Title: Bacillus subtilis glxK, Glycerate kinase [P42100]

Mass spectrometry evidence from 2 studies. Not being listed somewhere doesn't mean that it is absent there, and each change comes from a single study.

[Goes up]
Bacillus subtilis PY79 cells with stop codons in rsbRA and rsbS and deletion of other stressosome components; 3% ethanol (60 min) vs untreated, in rsbRA/rsbS stop-codon strain: 1.8× (n=3)
pellicle biofilm of Bacillus subtilis NCIB 3610; 20 h vs 8 h of biofilm growth: 4.5× (n=3)
pellicle biofilm of Bacillus subtilis NCIB 3610; 32 h vs 8 h of biofilm growth: 5.5× (n=3)